Chaetomium thermophilum CTHT_0032740, Eukaryotic translation initiation factor 2 subunit alpha

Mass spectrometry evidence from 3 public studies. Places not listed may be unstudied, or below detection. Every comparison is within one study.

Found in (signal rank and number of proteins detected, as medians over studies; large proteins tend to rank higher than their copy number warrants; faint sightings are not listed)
• cultured cells; rank 430 of 5000 (1 study)
• mycelium; rank 490 of 3700 (1 study)

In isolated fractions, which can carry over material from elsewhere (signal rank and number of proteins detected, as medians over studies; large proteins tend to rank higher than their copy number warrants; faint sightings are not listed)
• cultured cells, high-molecular-weight SEC fractions; rank 130 of 3000 (1 study)